# Equus caballus IRF3 – Interferon regulatory factor 3

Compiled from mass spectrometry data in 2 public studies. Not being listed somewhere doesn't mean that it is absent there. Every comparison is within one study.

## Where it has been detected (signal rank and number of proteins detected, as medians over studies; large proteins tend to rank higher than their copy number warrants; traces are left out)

- myofibroblasts — no. 1100 of 3200 (1 study)
- superficial digital flexor tendon — no. 2700 of 4600 (1 study)
- common digital extensor tendon — no. 2600 of 3800 (1 study)